**LOC104970173 (Tropomyosin alpha-3 chain) in Bos taurus [A0ABI0P4V6]**

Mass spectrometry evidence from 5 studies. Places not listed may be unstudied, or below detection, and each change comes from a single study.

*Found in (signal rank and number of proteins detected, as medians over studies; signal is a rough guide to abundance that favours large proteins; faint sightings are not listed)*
cerebral cortex	rank 270 of 1200 (1 study)
kidney	rank 1400 of 5200 (1 study)
rumen epithelium	rank 1400 of 3000 (1 study)
arcuate nucleus	rank 1700 of 4300 (1 study)

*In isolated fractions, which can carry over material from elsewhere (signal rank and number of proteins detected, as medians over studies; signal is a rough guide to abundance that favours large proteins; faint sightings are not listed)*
BL20 cells, extracellular vesicles (Bos taurus with Theileria annulata)	rank 160 of 810 (1 study)